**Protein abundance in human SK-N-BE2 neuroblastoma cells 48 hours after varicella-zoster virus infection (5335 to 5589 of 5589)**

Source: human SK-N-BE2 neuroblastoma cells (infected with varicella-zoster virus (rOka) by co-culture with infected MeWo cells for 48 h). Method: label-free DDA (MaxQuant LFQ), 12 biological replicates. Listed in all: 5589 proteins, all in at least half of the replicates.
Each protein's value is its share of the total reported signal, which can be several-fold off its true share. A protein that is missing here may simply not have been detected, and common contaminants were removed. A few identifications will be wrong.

| Rank | Gene | Abundance (ppm) |
| --- | --- | --- |
| 5335 | PEX3 | 3.1 |
| 5336 | VPS26C | 3.1 |
| 5337 | AIRIM | 3.1 |
| 5338 | VTI1A | 3.1 |
| 5339 | TIMM10B | 3.1 |
| 5340 | CHMP2B | 3.1 |
| 5341 | MID1IP1 | 3.1 |
| 5342 | LENG1 | 3.1 |
| 5343 | HOOK1 | 3.1 |
| 5344 | CCDC9 | 3.1 |
| 5345 | ALPL | 3.1 |
| 5346 | INO80E | 3.1 |
| 5347 | MED26 | 3 |
| 5348 | CELF3 | 3 |
| 5349 | MTRF1L | 3 |
| 5350 | CASKIN2 | 3 |
| 5351 | SGSH | 3 |
| 5352 | ZNF579 | 3 |
| 5353 | CLYBL | 3 |
| 5354 | HDHD3 | 3 |
| 5355 | POP7 | 3 |
| 5356 | KIF26A | 3 |
| 5357 | RNF220 | 3 |
| 5358 | VPS41 | 3 |
| 5359 | GPN3 | 3 |
| 5360 | GSTCD | 3 |
| 5361 | PPP3CC | 2.9 |
| 5362 | ZNF608 | 2.9 |
| 5363 | MGAT5 | 2.9 |
| 5364 | BRMS1L | 2.9 |
| 5365 | FBXO5 | 2.9 |
| 5366 | POP4 | 2.9 |
| 5367 | NRGN | 2.9 |
| 5368 | COA1 | 2.9 |
| 5369 | DNAJB14 | 2.9 |
| 5370 | ALK | 2.9 |
| 5371 | UNC13B | 2.9 |
| 5372 | GALNT7 | 2.8 |
| 5373 | DCAF10 | 2.8 |
| 5374 | USP42 | 2.8 |
| 5375 | MPP3 | 2.8 |
| 5376 | JADE1 | 2.8 |
| 5377 | CLSPN | 2.8 |
| 5378 | PLEKHG3 | 2.8 |
| 5379 | TPMT | 2.8 |
| 5380 | HAUS2 | 2.8 |
| 5381 | ODF2 | 2.8 |
| 5382 | TMA7/TMA7B | 2.8 |
| 5383 | SNF8 | 2.8 |
| 5384 | ZNF3 | 2.7 |
| 5385 | DDIT4 | 2.7 |
| 5386 | RABEP2 | 2.7 |
| 5387 | BANP | 2.7 |
| 5388 | CENPP | 2.7 |
| 5389 | PDCD2L | 2.7 |
| 5390 | IBA57 | 2.7 |
| 5391 | COG6 | 2.7 |
| 5392 | NT5C3B | 2.7 |
| 5393 | INPP5F | 2.7 |
| 5394 | RBM5 | 2.7 |
| 5395 | STX17 | 2.7 |
| 5396 | BNIP3L | 2.7 |
| 5397 | PRR36 | 2.7 |
| 5398 | CACNA2D2 | 2.7 |
| 5399 | ACAP2 | 2.7 |
| 5400 | SMIM20 | 2.7 |
| 5401 | TCEAL1 | 2.7 |
| 5402 | MAP3K7 | 2.6 |
| 5403 | TMEM259 | 2.6 |
| 5404 | ERF | 2.6 |
| 5405 | CRAT | 2.6 |
| 5406 | ZBTB33 | 2.6 |
| 5407 | PHF12 | 2.6 |
| 5408 | RND3 | 2.6 |
| 5409 | NFX1 | 2.6 |
| 5410 | ITFG2 | 2.6 |
| 5411 | ALG11 | 2.6 |
| 5412 | FAAP100 | 2.6 |
| 5413 | IFI16 | 2.6 |
| 5414 | NR2C2 | 2.5 |
| 5415 | CDKN2AIPNL | 2.5 |
| 5416 | STX16 | 2.5 |
| 5417 | TSPAN13 | 2.5 |
| 5418 | PRDM15 | 2.5 |
| 5419 | MED13 | 2.5 |
| 5420 | ZNRF2 | 2.5 |
| 5421 | MSL3 | 2.5 |
| 5422 | TLK1 | 2.5 |
| 5423 | METAP1D | 2.5 |
| 5424 | CD55 | 2.5 |
| 5425 | RFT1 | 2.5 |
| 5426 | PAAF1 | 2.5 |
| 5427 | METTL5 | 2.5 |
| 5428 | SSNA1 | 2.5 |
| 5429 | COMMD5 | 2.5 |
| 5430 | FKBP14 | 2.5 |
| 5431 | C1orf52 | 2.4 |
| 5432 | RSAD1 | 2.4 |
| 5433 | MMADHC | 2.4 |
| 5434 | MAPKAPK5 | 2.4 |
| 5435 | TRAPPC1 | 2.4 |
| 5436 | COG5 | 2.4 |
| 5437 | RC3H1 | 2.4 |
| 5438 | GALNT14 | 2.4 |
| 5439 | TIMM21 | 2.4 |
| 5440 | FEZ1 | 2.4 |
| 5441 | ANKRD54 | 2.3 |
| 5442 | TSTD1 | 2.3 |
| 5443 | MTFMT | 2.3 |
| 5444 | MRGBP | 2.3 |
| 5445 | TANGO6 | 2.3 |
| 5446 | DIP2A | 2.3 |
| 5447 | NUDT16L1 | 2.3 |
| 5448 | WDR45 | 2.3 |
| 5449 | YY1AP1 | 2.3 |
| 5450 | MED11 | 2.3 |
| 5451 | AGTRAP | 2.3 |
| 5452 | TMEM256 | 2.3 |
| 5453 | LYRM4 | 2.3 |
| 5454 | ATP2B4 | 2.3 |
| 5455 | ZFP64 | 2.3 |
| 5456 | TMUB2 | 2.2 |
| 5457 | KSR1 | 2.2 |
| 5458 | ZFYVE16 | 2.2 |
| 5459 | FKBP11 | 2.2 |
| 5460 | HSF2 | 2.2 |
| 5461 | SHD | 2.2 |
| 5462 | PHF23 | 2.2 |
| 5463 | B4GALT5 | 2.2 |
| 5464 | ATRN | 2.2 |
| 5465 | MOCS3 | 2.1 |
| 5466 | MECR | 2.1 |
| 5467 | TRIP10 | 2.1 |
| 5468 | ZNF691 | 2.1 |
| 5469 | TNRC6A | 2.1 |
| 5470 | CELF4 | 2.1 |
| 5471 | FBXL20 | 2.1 |
| 5472 | ZNF768 | 2.1 |
| 5473 | NR2F1 | 2.1 |
| 5474 | KIAA1549 | 2.1 |
| 5475 | LRRFIP2 | 2.1 |
| 5476 | MTFP1 | 2 |
| 5477 | LIN54 | 2 |
| 5478 | FPGS | 2 |
| 5479 | MTMR1 | 2 |
| 5480 | ZNF536 | 2 |
| 5481 | NFKBIB | 2 |
| 5482 | DAG1 | 2 |
| 5483 | CAPG | 2 |
| 5484 | SLC25A17 | 2 |
| 5485 | EXOC6B | 2 |
| 5486 | SH3BGRL2 | 2 |
| 5487 | AMBRA1 | 2 |
| 5488 | MBOAT7 | 2 |
| 5489 | GAB1 | 2 |
| 5490 | EDRF1 | 2 |
| 5491 | TDP1 | 2 |
| 5492 | EVL | 2 |
| 5493 | PHF20 | 2 |
| 5494 | NKIRAS1 | 2 |
| 5495 | ERVK3-1 | 2 |
| 5496 | NUDT15 | 1.9 |
| 5497 | THAP4 | 1.9 |
| 5498 | KIAA1191 | 1.9 |
| 5499 | TPBGL | 1.9 |
| 5500 | PAK4 | 1.9 |
| 5501 | BMPR1B | 1.9 |
| 5502 | FER | 1.9 |
| 5503 | DUS1L | 1.9 |
| 5504 | MNT | 1.9 |
| 5505 | STXBP5 | 1.9 |
| 5506 | TUBGCP5 | 1.9 |
| 5507 | TRIM3 | 1.9 |
| 5508 | PAN2 | 1.9 |
| 5509 | TSPAN7 | 1.9 |
| 5510 | ATG12 | 1.9 |
| 5511 | ZNF770 | 1.9 |
| 5512 | RANBP10 | 1.9 |
| 5513 | ZBTB1 | 1.8 |
| 5514 | TRAPPC2L | 1.8 |
| 5515 | CSNK1G3 | 1.8 |
| 5516 | ABHD5 | 1.8 |
| 5517 | TMEM120A | 1.8 |
| 5518 | CFAP97 | 1.8 |
| 5519 | CEP95 | 1.8 |
| 5520 | NEO1 | 1.8 |
| 5521 | USP30 | 1.8 |
| 5522 | ARL15 | 1.8 |
| 5523 | TEFM | 1.7 |
| 5524 | PTCD2 | 1.7 |
| 5525 | GIT2 | 1.7 |
| 5526 | SESTD1 | 1.7 |
| 5527 | ADAT2 | 1.7 |
| 5528 | PAGR1 | 1.7 |
| 5529 | DMAC2L | 1.7 |
| 5530 | KDM8 | 1.7 |
| 5531 | LGALS8 | 1.7 |
| 5532 | MGRN1/RNF157 | 1.6 |
| 5533 | KIF18A | 1.6 |
| 5534 | SLC12A4/SLC12A6 | 1.6 |
| 5535 | ETV6 | 1.6 |
| 5536 | SUV39H2 | 1.6 |
| 5537 | FAM184B | 1.6 |
| 5538 | RNASET2 | 1.6 |
| 5539 | APOL2 | 1.6 |
| 5540 | SNCA | 1.6 |
| 5541 | KIAA0930 | 1.6 |
| 5542 | JADE3 | 1.6 |
| 5543 | CHD9 | 1.6 |
| 5544 | TMEM35A | 1.5 |
| 5545 | STC2 | 1.5 |
| 5546 | TUBE1 | 1.5 |
| 5547 | NFAT5 | 1.5 |
| 5548 | UEVLD | 1.5 |
| 5549 | MED7 | 1.5 |
| 5550 | SUMO3 | 1.5 |
| 5551 | APAF1 | 1.5 |
| 5552 | ACYP2 | 1.5 |
| 5553 | SIK3 | 1.5 |
| 5554 | ADAMTS4 | 1.5 |
| 5555 | PTPN2 | 1.4 |
| 5556 | KCNH2 | 1.4 |
| 5557 | DERL2 | 1.4 |
| 5558 | BCL2L1 | 1.4 |
| 5559 | TMEM38B | 1.4 |
| 5560 | CIBAR1 | 1.4 |
| 5561 | SREK1IP1 | 1.4 |
| 5562 | CEP68 | 1.4 |
| 5563 | ADAM22 | 1.3 |
| 5564 | GEMIN8 | 1.3 |
| 5565 | ZFTRAF1 | 1.3 |
| 5566 | SMAD3 | 1.3 |
| 5567 | SLC35B1 | 1.3 |
| 5568 | DTNBP1 | 1.3 |
| 5569 | RFTN1 | 1.3 |
| 5570 | ETV3 | 1.2 |
| 5571 | ARHGAP21 | 1.2 |
| 5572 | SPATA33 | 1.2 |
| 5573 | AP4B1 | 1.2 |
| 5574 | OLFM1 | 1.2 |
| 5575 | CTNNAL1 | 1.2 |
| 5576 | GPR180 | 1.1 |
| 5577 | DAPK3 | 1 |
| 5578 | VLDLR | 0.98 |
| 5579 | TSR3 | 0.98 |
| 5580 | ZNF414 | 0.95 |
| 5581 | HIVEP2 | 0.9 |
| 5582 | CXCR4 | 0.89 |
| 5583 | NCKIPSD | 0.86 |
| 5584 | RBM23 | 0.8 |
| 5585 | ZBTB17 | 0.78 |
| 5586 | CGN | 0.72 |
| 5587 | MAML3 | 0.5 |
| 5588 | ZNF771 | 0.48 |
| 5589 | NAP1L5 | 0.47 |